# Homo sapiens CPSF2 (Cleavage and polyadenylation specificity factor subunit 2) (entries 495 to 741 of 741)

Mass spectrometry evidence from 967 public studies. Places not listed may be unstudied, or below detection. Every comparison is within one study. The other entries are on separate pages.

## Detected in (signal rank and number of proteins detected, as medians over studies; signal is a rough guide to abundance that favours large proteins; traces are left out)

- placenta barrier model — no. 3200 of 7000 (1 study)
- lung — no. 3200 of 7300 (4 studies, 2100 to 3600)
- umbilical vein endothelial cells — no. 2800 of 5500 (4 studies, 1300 to 3300)
- ovarian carcinoma — no. 2500 of 4400 (1 study)
- vertebra bone marrow — no. 2800 of 5400 (1 study)
- C3A cells — no. 2200 of 3400 (1 study)
- synovial membrane — no. 3200 of 7000 (1 study)
- LNCaP AI cells — no. 3100 of 6700 (1 study)
- monocytes — no. 2200 of 3400 (2 studies, 1800 to 2700)
- telencephalic organoids — no. 3000 of 5900 (1 study)
- Huh7 xenograft tumor (Homo sapiens with Mus musculus) — no. 2600 of 4400 (1 study)
- pheochromocytoma cells — no. 2300 of 3600 (1 study)
- pancreatic neuroendocrine neoplasm — no. 3300 of 7000 (1 study)
- dermal lymphatic endothelial cells — no. 2700 of 4600 (1 study)
- bronchial epithelial cells (Homo sapiens with Severe acute respiratory syndrome coronavirus 2) — no. 2900 of 5400 (1 study)
- LGG275 astrocytoma cells — no. 2900 of 5300 (1 study)
- SeAx cells — no. 2300 of 3500 (1 study)
- dentate gyrus — no. 2700 of 4900 (1 study)
- iPSC-derived midbrain dopaminergic neurons — no. 3200 of 6800 (2 studies, 3200 to 3300)
- bronchial epithelial cells — no. 2700 of 4600 (2 studies, 2500 to 2800)
- skin fibroblasts — no. 2800 of 5000 (4 studies, 2300 to 5000)
- jejunal enteroids — no. 3200 of 6700 (1 study)
- MEG-01 cells — no. 3400 of 7300 (2 studies, 2700 to 4100)
- skin-derived mast cells — no. 2500 of 4100 (1 study)
- craniopharyngioma — no. 2900 of 5300 (1 study)
- skull bone marrow — no. 2600 of 4300 (1 study)
- breast tumor — no. 2800 of 4700 (4 studies, 1400 to 4000)
- liver metastasis — no. 3400 of 7000 (1 study)
- teratoma — no. 2400 of 3400 (1 study)
- HEK293A cells — no. 2700 of 4400 (1 study)
- coronary artery endothelial cells — no. 2800 of 4800 (2 studies, 2400 to 3200)
- AC16 cells — no. 3200 of 6500 (2 studies, 3000 to 3500)
- A549 cells (Homo sapiens with Severe acute respiratory syndrome coronavirus 2) — no. 2700 of 4500 (3 studies, 2300 to 3000)
- fibroblasts (Homo sapiens with Murine respirovirus) — no. 3500 of 7300 (1 study)
- SNU-387 cells — no. 3200 of 6300 (2 studies, 2500 to 3900)
- mammary epithelial and breast cancer cell lines — no. 2700 of 4300 (1 study)
- midbrain organoids — no. 3200 of 6300 (1 study)
- colon mucosa — no. 2900 of 4900 (1 study)
- HCT-15 cells — no. 3000 of 5400 (1 study)
- RPTEC/TERT1 cells — no. 2600 of 4000 (1 study)
- limbal epithelial stem cells — no. 2700 of 4100 (1 study)
- exocrine pancreas — no. 3200 of 5800 (2 studies, 3100 to 3200)
- meibomian gland carcinoma cells — no. 2600 of 3800 (1 study)
- hepatocyte spheroids — no. 2500 of 3700 (1 study)
- mammary xenograft tumor (Homo sapiens with Mus musculus) — no. 3800 of 8100 (1 study)
- pancreas — no. 3400 of 6300 (2 studies, 2600 to 4200)
- lung microvascular endothelial cells — no. 2900 of 4600 (1 study)
- EBC-1 cells — no. 3600 of 7100 (1 study)
- retinal pigment epithelium — no. 3600 of 7100 (1 study)
- tonsil — no. 3000 of 5000 (1 study)
- head and neck squamous cell carcinoma tumor — no. 4200 of 9200 (1 study)
- HFF-1 cells (Homo sapiens with Human betaherpesvirus 5) — no. 3100 of 5100 (1 study)
- dermal fibroblasts — no. 3400 of 6200 (4 studies, 2600 to 3900)
- liver — no. 3500 of 6200 (4 studies, 2700 to 4000)
- skin organoid epidermis — no. 3700 of 7100 (1 study)
- KGN cells — no. 3000 of 4600 (2 studies, 2700 to 3300)
- jejunal mucosa — no. 3600 of 6400 (1 study)
- intestinal organoid monolayers (Homo sapiens with microbial community) — no. 3600 of 6300 (1 study)
- iPSC-derived astrocytes (Homo sapiens with JC polyomavirus) — no. 3900 of 7600 (1 study)
- jejunal enterocytes — no. 3500 of 6200 (1 study)
- transplanted colon organoids — no. 3200 of 4700 (1 study)
- microglia — no. 4000 of 7200 (1 study)
- bile duct — no. 3200 of 4600 (1 study)
- sperm — no. 3700 of 6300 (2 studies, 2800 to 4700)
- synovial fibroblasts — no. 3700 of 6000 (1 study)
- soleus muscle — no. 3700 of 5800 (1 study)
- liver spheroids — no. 3800 of 5900 (1 study)
- low-grade serous ovarian carcinoma cell lines — no. 3600 of 5500 (1 study)
- bone marrow mesenchymal stromal cells — no. 3800 of 5800 (1 study)
- articular chondrocytes — no. 4300 of 7200 (1 study)
- differentiated neural progenitor cells — no. 3900 of 5900 (1 study)
- kidney tubulointerstitium — no. 4300 of 6800 (1 study)
- LX-2 cells — no. 4500 of 7300 (2 studies, 4300 to 4700)
- thoracic aorta — no. 4400 of 6800 (1 study)
- hepatic stellate cells — no. 4300 of 6400 (1 study)
- colon goblet cells — no. 4500 of 6800 (1 study)
- prefrontal cortex — no. 5600 of 8500 (1 study)

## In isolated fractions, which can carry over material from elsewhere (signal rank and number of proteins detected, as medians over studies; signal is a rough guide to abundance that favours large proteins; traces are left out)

- RPE1 cells, chromatin — no. 270 of 4600 (1 study)
- HEK293 cells, chromatin — no. 320 of 4500 (1 study)
- Huh7 cells, nucleus — no. 400 of 4200 (1 study)
- Jurkat cells, nucleus — no. 270 of 1900 (1 study)
- HEK293F cells, nucleus — no. 450 of 5100 (1 study)
- HEK293T cells, REEP5-positive ER membrane vesicles — no. 390 of 3700 (1 study)
- REH cells, nucleus — no. 260 of 1400 (1 study)
- HAP1 cells, nucleus — no. 360 of 2400 (1 study)
- U2OS cells, chromatin — no. 460 of 3600 (2 studies, 340 to 580)
- HCT116 cells, nucleus — no. 470 of 2700 (3 studies, 150 to 900)
- fibroblasts, nucleus (Homo sapiens with Murine respirovirus) — no. 740 of 6600 (1 study)
- fibroblasts, nucleus — no. 780 of 6600 (1 study)
- U2OS cells, nucleus — no. 530 of 3100 (1 study)
- foreskin fibroblasts, nucleus — no. 700 of 4500 (1 study)
- KBM-7 cells, chromatin — no. 600 of 3200 (1 study)
- naive pluripotent stem cells, chromatin — no. 820 of 5600 (1 study)
- Expi293F cells, extracellular vesicles — no. 620 of 2900 (1 study)
- HEK293 cells, Sarkosyl-soluble fraction — no. 710 of 3300 (1 study)
- HEK293 cells, nucleoplasm — no. 760 of 3700 (2 studies, 720 to 800)
- rhabdomyosarcoma cells, membranes — no. 860 of 4500 (1 study)
- HEK293T cells, FUS droplets — no. 680 of 2400 (1 study)
- HEK293 cells, exported nanoparticle-condensate complexes — no. 720 of 2500 (1 study)
- MDA-MB-231 cells, nucleus — no. 1000 of 4600 (1 study)
- HEK293T cells, microsomes — no. 1200 of 6400 (1 study)
- SU-DHL-5 cells, chromatin — no. 890 of 3400 (1 study)
- K562 cells, NP-40-soluble fraction — no. 1500 of 5400 (1 study)
- glioblastoma cells, mitochondria-associated membranes — no. 1800 of 7500 (1 study)
- engineered vascular tissue, ECM-enriched extract (guanidine) — no. 2000 of 7800 (1 study)
- IMR-90 cells, insoluble fraction — no. 2000 of 7300 (1 study)

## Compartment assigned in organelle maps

- nucleus — U2OS cells, NCI-H1568 cells, NCI-H1975 cells, NCI-H2009 cells, Flp-In 293 cells, HEK293 cells, SGBS adipocytes, THP-1 cells, iNeurons, CFBE41o- cells
- nucleus, including speckles — HCC827 cells, MCF7 cells, NCI-H322 cells, U251 cells

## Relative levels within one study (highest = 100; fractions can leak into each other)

- induced pluripotent stem cells 100, neural progenitor cells 59, cortical neurons 43
- Kupffer cells 100, liver sinusoidal endothelial cells 67, hepatocytes 49, hepatic stellate cells 20
- induced pluripotent stem cells 100, embryoid bodies 95, foreskin fibroblasts 50
- RPMI-7951 cells 100, A375 cells 95, G-361 cells 94, SH-4 cells 80, down to SK-MEL-1 cells 49
- induced pluripotent stem cells 100, iPSC-derived endothelial cells 21, HUVEC 20
- NCI-H2030 cells 100, SK-MEL-2 cells 64, SK-MEL-147 cells 56, Jurkat cells 56, down to NCI-H1975 cells 31
- MIA PaCa-2 cells 100, SW1990 cells 93, HPAC cells 63, AsPC-1 cells 48, down to Panc 10.05 cells 26
- NIH:OVCAR-3 cells 100, IGROV1 cells 86, A2780 cells 72, ES-2 cells 71, down to KURAMOCHI cells 45
- fractions of neural stem cells: nucleus 100, whole 51, cytosol 46
- fractions of HEK293T cells: REEP5-positive ER membrane vesicles 100, microsomes 26, whole 23
- fractions of MDA-MB-231 cells: small extracellular vesicles 100, large extracellular vesicles 55, blebbisomes 32, motile vesicles 25

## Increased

- triple-negative breast tumor vs matched adjacent non-tumor tissue [surgically resected breast tissue from patients with triple-negative breast cancer]: 1.7x (n=9)
- colorectal cancer tumor vs adjacent normal tissue [colon tissue from colorectal cancer patients]: 1.6x (n=45)
- rosiglitazone vs solvent control [adipocytes differentiated in culture from stromal vascular fraction cells of human subcutaneous adipose tissue]: 1.7x (n=7)
- neoplastic parenchyma vs histologically healthy acinar parenchyma [microdissected parenchymal regions of pancreas from pancreatic ductal adenocarcinoma patients]: 2.3x (n=9)
- MG132 vs untreated, in wild type [cytosolic fraction of human HEK293 cells]: 1.6x (n=3)
- MLN4924 vs DMSO in complete medium [human HEK293T cells]: 1.8x (n=4)
- HCMV infection (72 h) vs mock, in wild-type cells [human HFF-1 foreskin fibroblasts]: 1.7x (n=4)
- HCMV infection (72 h) vs mock, in ZAP knockout cells [human HFF-1 foreskin fibroblasts]: 1.8x (n=4)
- iPSC 201B7 vs parental dermal fibroblasts [human induced pluripotent stem cells 201B7 vs human dermal fibroblasts HDF1388 in culture]: 2.6x (n=3)
- hepatocellular carcinoma tumor vs adjacent non-tumor tissue [liver tissue from patients with hepatocellular carcinoma]: 3.7x (n=124)
- co-culture with neural progenitor cells vs spheroids alone [human MCF-7 breast cancer cells FACS-sorted from 3D spheroids]: 1.3x (n=4)
- 100 nM crenolanib vs DMSO control [extracellular vesicles secreted by human MOLM-14 acute myeloid leukemia cells]: 1.4x (n=3)
- 10 nM crenolanib plus 50 nM HPI-1 vs DMSO control [extracellular vesicles secreted by human MOLM-14 acute myeloid leukemia cells]: 1.5x (n=3)
- pancreatoblastoma vs normal [formalin-fixed paraffin-embedded pancreas tissue from people]: 2x (n=9)
- retinoic acid (7 days) vs vehicle [human SH-SY5Y neuroblastoma cells]: 4.8x (n=3)
- 40 nM bis-HTE-dd-cGAMP for 18 h vs untreated [human THP-1 monocytic cells]: 1.6x (n=4)

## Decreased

- PeS-9 (4 µM, 48 h) vs DMSO vehicle [human 22Rv1 prostate cancer cells]: 1.6x (n=3)
- RS-35d (20 µM, 24 h) vs DMSO vehicle [human BxPC-3 pancreatic ductal adenocarcinoma cells]: 2.4x (n=3)
- day 70 vs day 0 of differentiation [human cerebral organoids derived from stem cells]: 1.4x (n=4)
- day 120 vs day 0 of differentiation [human cerebral organoids derived from stem cells]: 1.5x (n=4)
- cortical organoids (IDMA medium) vs undifferentiated iPSCs [10-week cortical organoids differentiated from human induced pluripotent stem cells vs human induced pluripotent stem cells (UCLiOO017-A-1 line)]: 2.9x (n=3)
- cortical organoids (BrainPhys medium) vs undifferentiated iPSCs [10-week cortical organoids differentiated from human induced pluripotent stem cells vs human induced pluripotent stem cells (UCLiOO017-A-1 line)]: 3.8x (n=3)
- 17-AAG vs DMSO, in wild-type cells [human cultured cell line]: 3.9x (n=3)
- 17-AAG vs DMSO, in CHIP knockout cells [human cultured cell line]: 2.9x (n=3)
- 90 days of differentiation vs undifferentiated stem cells [human neocortex-derived neuroepithelial stem cell cultures]: 1.7x (n=3)
- day 12 of hepatogenic differentiation vs day 0 undifferentiated [human induced pluripotent stem cells undergoing hepatogenic differentiation]: 2.2x (n=4)
- ionizing radiation-induced senescence vs proliferating cells [human hTERT RPE-1 retinal pigment epithelial cells]: 2.3x (n=4)
- day 7 vs day 0 of differentiation [human imBMEP-A immortalized bone marrow erythroid progenitor cells]: 2.3x (n=8)
- DMAG-17 (3 days) vs untreated [proliferative early-passage human IMR90 lung fibroblasts]: 1.8x (n=3)
- Ngn2-induced neurons (18 days) vs hiPSCs [human hiPSC-derived Ngn2-induced neurons vs human hiPSCs]: 2.8x (n=2)
- day 2 vs day 0 of neuronal differentiation [H9 human embryonic stem cells differentiating into induced neurons by NGN2 induction]: 1.4x (n=2)
- day 4 vs day 0 of neuronal differentiation [H9 human embryonic stem cells differentiating into induced neurons by NGN2 induction]: 1.5x (n=2)
- day 6 vs day 0 of neuronal differentiation [H9 human embryonic stem cells differentiating into induced neurons by NGN2 induction]: 1.7x (n=2)
- day 8 vs day 0 of neuronal differentiation [H9 human embryonic stem cells differentiating into induced neurons by NGN2 induction]: 1.6x (n=2); this study has 2 more such comparisons
- 9 days of differentiation vs undifferentiated iPSCs [human iPSC-derived NGN2-induced glial-free excitatory neurons (igNeurons) differentiated from iPSCs]: 2.8x (n=3)
- day 40 neurons vs undifferentiated iPSCs [human iPSC-derived NGN2-induced glial-free excitatory neurons (igNeurons) differentiated from iPSCs]: 8.2x (n=3)
- day 7 of neuronal induction vs undifferentiated iPSCs [human iPSC-derived cells carrying doxycycline-inducible NGN2, cultured feeder-free]: 2x (n=3)
- day 14 of neuronal induction vs undifferentiated iPSCs [human iPSC-derived cells carrying doxycycline-inducible NGN2, cultured feeder-free]: 2.3x (n=3)
- day 60 vs day 5 of maturation, cTnC D65A mutant [human iPSC-derived cardiomyocytes]: 3.6x (n=3)
- iPSC-derived endothelial cells (day 21) vs undifferentiated iPSCs [human iPSC-derived endothelial cells vs human induced pluripotent stem cells]: 3.5x (n=3)
- day 17 of differentiation vs day 0 [human induced pluripotent stem cells differentiated into keratinocytes in culture]: 1.5x (n=5)
- day 7 of neuronal differentiation vs undifferentiated iPSCs [human KOLF2.1J iPSCs differentiated into neurons in culture]: 1.5x (n=5)
- day 10 of neuronal differentiation vs undifferentiated iPSCs [human KOLF2.1J iPSCs differentiated into neurons in culture]: 2.2x (n=5)
- day 14 of neuronal differentiation vs undifferentiated iPSCs [human KOLF2.1J iPSCs differentiated into neurons in culture]: 2.5x (n=5)
- day 21 of neuronal differentiation vs undifferentiated iPSCs [human KOLF2.1J iPSCs differentiated into neurons in culture]: 2.8x (n=5)
- day 28 of neuronal differentiation vs undifferentiated iPSCs [human KOLF2.1J iPSCs differentiated into neurons in culture]: 3.7x (n=5)
- day 4 of differentiation vs day 0 iPSCs [human Ff-I01 iPSCs differentiated into hepatocyte-like cells in 2D culture]: 1.5x (n=2)
- day 21 of differentiation vs day 0 iPSCs [human Ff-I01 iPSCs differentiated into hepatocyte-like cells in 2D culture]: 2x (n=3)
- heat shock (0 h recovery) vs mock shock [NP-40-soluble proteins of human K562 cells]: 1.4x (n=3)
- heat shock (1 h recovery) vs mock shock [NP-40-soluble proteins of human K562 cells]: 1.4x (n=3)
- heat shock (2 h recovery) vs mock shock [NP-40-soluble proteins of human K562 cells]: 1.3x (n=3)
- ATP6V1E1 knockdown vs non-targeting control [lysosomes isolated by Lyso-IP from human K562 CRISPRi cells (total lysosomal extract)]: 2.3x (n=3)
- cisplatin-resistant vs cisplatin-sensitive [human MDA-MB-231 triple-negative breast cancer cells]: 1.5x (n=3)
- cisplatin-resistant vs cisplatin-sensitive [human MDA-MB-231 triple-negative breast cancer cells]: 1.6x (n=3)
- palbociclib (7 days) vs DMSO, in serum-containing medium [human MDA-MB-231 breast cancer cells]: 1.7x (n=2)
- palbociclib (7 days) vs DMSO, serum-free medium for the last 24 h [human MDA-MB-231 breast cancer cells]: 1.6x (n=3)
- day 10 vs day 1 of differentiation, without IGF1 [primary human myotubes differentiated in culture from skeletal muscle myoblasts in serum-free medium]: 3.2x (n=4)
- day 10 vs day 1 of differentiation, with IGF1 [primary human myotubes differentiated in culture from skeletal muscle myoblasts in serum-free medium]: 4.1x (n=4)
- neural progenitor cells vs pluripotent stem cells [neural progenitor cells differentiated from human induced pluripotent stem cells vs human induced pluripotent stem cells]: 1.7x (n=6)
- wheldone (1 µM, 24 h) vs DMSO [human OV231 ovarian cancer cells]: 1.7x (n=3)
- wheldone (1 µM, 24 h) vs DMSO [human OVCAR3 ovarian cancer cells]: 1.5x (n=3)
- day 8 vs day 0 of neuronal induction, 2D culture [human ReNcell neural stem cells differentiated into neurons]: 1.5x (n=2)
- day 18 vs day 0 of neuronal induction, 2D culture [human ReNcell neural stem cells differentiated into neurons]: 1.8x (n=2)
- palbociclib alone (enlarged) vs palbociclib plus Torin1 for 6 days [human RPE1 cells arrested in G1 with palbociclib]: 1.3x (n=3)
- enlarged cells vs contact-inhibited cells, both in palbociclib for 6 days [human RPE1 cells arrested in G1 with palbociclib]: 1.3x (n=3)
- FT671 vs DMSO, undifferentiated [human SH-SY5Y neuroblastoma cells]: 1.5x (n=3)
- temozolomide for 6 days vs untreated [human U251 glioblastoma cells under continuous temozolomide treatment]: 1.5x (n=5)
- aging vs control [human WI-38 fibroblast cells]: 1.7x

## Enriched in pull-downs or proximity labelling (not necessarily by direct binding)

- HA-SARS-CoV ORF9b pull-down vs control pull-down [anti-HA pull-downs from human A549 cells expressing HA-tagged viral proteins]: 5.2x (n=4)
- BirA*-TLK2 pull-down vs BirA* alone [streptavidin pull-downs of biotinylated proteins from human AD-293 cells transiently expressing BirA* fusions, grown with biotin]: 3.4x (n=9)
- DHX15 pull-down vs control IgG [immunoprecipitates from cultured human cells carrying a control Renilla sgRNA]: 5.7x (n=3)
- SpCas9-Flag pull-down vs negative control pull-down [anti-FLAG pull-downs from human DU145 cells]: quantified only in SpCas9-Flag (n=3)
- ZC3H4-TurboID pull-down vs wild-type control pull-down [streptavidin pull-downs from human HCT116 cells]: 2.1x (n=5)
- nsp1-BioID2 pull-down vs BioID2-HA control pull-down [streptavidin pull-downs of biotinylated proteins from human HEK293 cells expressing BioID2 fusions]: 22x (n=2)
- EYA4-APEX vs cytosolic APEX [APEX proximity-labelling streptavidin pull-downs from human HEK293 cells expressing mu-opioid receptor]: 5.3x (n=3)
- full-length RNPS1-TurboID vs NLS-TurboID control [streptavidin pull-downs of biotinylated proteins from human HEK293 Flp-In T-REx cells expressing FLAG-TurboID constructs]: 3.9x (n=4)
- alkyne probe ABP816 pull-down vs DMSO [streptavidin pull-downs of probe-labelled HEK293 cell lysate]: quantified only in Probe ABP816 (n=3)
- wild-type eGFP-FUS co-IP vs FLAG-eGFP control co-IP [anti-GFP co-IPs from human HEK293T cells expressing eGFP-tagged proteins]: quantified only in WT FUS (n=3)
- P525L eGFP-FUS co-IP vs FLAG-eGFP control co-IP [anti-GFP co-IPs from human HEK293T cells expressing eGFP-tagged proteins]: quantified only in P525L FUS (n=3)
- C-terminal BirA-PAX3-FOXO1 proximity labelling vs BirA alone [streptavidin pull-downs of biotinylated proteins from human HEK293T cells]: 3x (n=4)
- ZBTB11-GFP pull-down vs GFP alone [anti-GFP chromatin pull-downs from human HEK293T cells with doxycycline-induced GFP-tagged protein]: quantified only in ZBTB11-GFP (n=2)
- ZBTB7A-GFP pull-down vs GFP alone [anti-GFP chromatin pull-downs from human HEK293T cells with doxycycline-induced GFP-tagged protein]: quantified only in ZBTB7A-GFP (n=2)
- TurboID-FOXN4 pull-down vs TurboID alone [streptavidin pull-downs from human 293T cells expressing TurboID]: 4x (n=3)
- HA-NS1 (F103/M106, G184) pull-down vs untransfected control [anti-HA pull-downs from human HEK293T cells]: 280x (n=4)
- full-length HA-NS1 (PR8, S103/I106, G184) pull-down vs untransfected control [anti-HA pull-downs from human HEK293T cells]: 22x (n=4)
- full-length HA-NS1 (F103/M106, G184) pull-down vs untransfected control [anti-HA pull-downs from human HEK293T cells]: 290x (n=4)
- EGFP-SEPT6 with RID-CA pull-down vs empty vector control [anti-EGFP pull-downs from human HEK293T cells]: quantified only in SEPT6 + RID-CA (n=3)
- EGFP-SEPT6 with RID-WT pull-down vs empty vector control [anti-EGFP pull-downs from human HEK293T cells]: quantified only in SEPT6 + RID-WT (n=3)
- EGFP-SEPT6-4KR with RID-WT pull-down vs empty vector control [anti-EGFP pull-downs from human HEK293T cells]: quantified only in SEPT6-4KR + RID-WT (n=3)
- HA-tagged IGF2BP2 pull-down vs empty-vector control pull-down, mock-infected [anti-HA pull-downs from human Huh7.5 hepatoma cells]: 17x (n=5)
- HA-tagged IGF2BP2 pull-down vs empty-vector control pull-down, Zika virus-infected [anti-HA pull-downs from human Huh7.5 hepatoma cells]: 8.5x (n=5)
- anti-GATA4 pull-down from wild-type vs GATA4-knockout cells [anti-GATA4 pull-downs from nuclear extracts of human iPSC-derived cardiac progenitors]: 7.1x (n=3)
- EV RNA-tagged pull-down vs control, 3 h co-incubation [RNA-binding protein pull-downs from human Jurkat T cells co-incubated with EVs from RBE cells]: 4.2x (n=3)
- MYB ChIP vs IgG ChIP, both DMSO-treated [ChIP pull-downs of crosslinked chromatin from human Jurkat cells]: 2.2x (n=4)
- anti-ER pull-down vs rabbit IgG, both Nutlin-treated [RIME pull-downs from human MCF7 cells]: quantified only in ER Nutlin (n=4)
- CXXC1 pull-down vs IgG control [anti-IgG, anti-CXXC1 and anti-SETD1 immunoprecipitations from human multiple myeloma cells]: 4.8x (n=4)
- anti-PCGF6 pull-down vs rabbit IgG, DMSO-treated cells [RIME pull-downs from human OCI-Ly7 lymphoma cells]: 3.4x (n=4)
- UVC-irradiated EdU-labelled vs non-irradiated EdU-labelled [anti-EdU/streptavidin pull-downs of repaired chromatin from hTert-immortalised human skin fibroblasts]: 2.4x (n=3)
- UVC-irradiated EdU-labelled vs UVC-irradiated unlabelled [anti-EdU/streptavidin pull-downs of repaired chromatin from hTert-immortalised human skin fibroblasts]: 2.9x (n=3)
- CDK11 pull-down vs rabbit IgG, OTS964-treated cells [pull-downs from nuclear and chromatin lysates of human THP-1 cells]: quantified only in CDK11 OTS964 (n=3)
- HA-RPB3 pull-down vs untagged control pull-down [anti-HA pull-downs of the chromatin fraction from human U2OS SPT6-AID cells]: 5x (n=3)
- TurboID-TAp53β pull-down vs TurboID alone [streptavidin pull-downs from human U2OS Flp-In T-REx cells expressing TurboID fusions, induced with tetracycline for 24 h]: 3.4x (n=3)
- TurboID-Δ133p53α pull-down vs TurboID alone [streptavidin pull-downs from human U2OS Flp-In T-REx cells expressing TurboID fusions, induced with tetracycline for 24 h]: 2.8x (n=3)
- MCL1 pull-down vs control IgG, in HUWE1 siRNA cells [immunoprecipitates from human U2OS cells]: 2.5x (n=3)

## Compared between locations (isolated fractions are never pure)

- blood outgrowth endothelial cells vs umbilical vein endothelial cells, both untreated [Homo sapiens]: 1.5x lower (n=3)
- cancer-associated fibroblasts vs cancer cell lines [Homo sapiens]: 1.5x lower (n=3)
- nucleus vs cytosol, resting cells [Homo sapiens CD4+ T cells]: 5.4x higher (n=3)
- isolated cerebral vessels vs bulk cortical tissue [cortical brain tissue of healthy adult humans]: 2.6x higher (n=4)
- nucleus vs cytoplasm in mock-infected cells [Homo sapiens cultured cells]: 22x higher (n=4)
- supermeres vs extracellular vesicle pellet, 2D culture [conditioned medium of human DiFi colorectal cancer cells]: 3.4x lower (n=3)
- embryonic stem cells vs foreskin fibroblasts [Homo sapiens]: 4.2x higher (n=3)
- fibroblasts vs iPSCs [Homo sapiens]: 2x lower (n=3)
- foreskin fibroblasts vs H9 embryonic stem cells [Homo sapiens]: 1.4x lower (n=3)
- nuclear vs cytoplasmic fraction, mock-infected [Homo sapiens foreskin fibroblasts]: 17x higher (n=3)
- nuclear fraction vs cytoplasmic fraction [Homo sapiens HEK293F cells]: 11x higher (n=4)
- microsomes vs cell lysate [human HEK293T cells expressing cleavable epitope-tagged SEC61b]: 1.3x lower (n=3)
- HT-29 cells vs iPSCs [Homo sapiens]: 1.4x lower (n=3)
- HUVECs vs iPSCs [Homo sapiens]: 4x lower (n=3)
- neurites vs somata, wild-type ZNF804A [Homo sapiens iPSC-derived cortical neurons]: 2.3x lower (n=5)
- KURAMOCHI vs NIHOVCAR3 cells [Homo sapiens]: 2.2x lower (n=6)
- MoVes vs small EVs [extracellular vesicles from human MDA-MB-231 breast cancer cells]: 3.7x lower (n=3)
- nucleus vs whole cell input [human neural stem cells]: 2x higher (n=4)
- nucleus vs cytosol [human neural stem cells]: 2.1x higher (n=4)
- RKO cells vs iPSCs [Homo sapiens]: 1.3x lower (n=3)

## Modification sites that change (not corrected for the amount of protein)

- K680 acetylation (Q9P2I0): HDAC3 knockout with catalytically inactive HDAC3 vs wild type [human HAP1 cells]: 1.7x higher (n=3)
- S419 and/or S420 and/or S423 phosphorylation (Q9P2I0): okadaic acid vs untreated [human retinal pigment epithelial cells]: 1.4x lower (n=3)
- S419 and/or S420 and/or S423 phosphorylation (Q9P2I0): longdaysin (10 µM, 48 h) vs DMSO [human U2OS cells]: 2x lower (n=3)
- S548 phosphorylation (Q9P2I0): MRTX1257 (72 h) vs DMSO [human SW837 colorectal cancer cells]: 3.4x higher (n=4)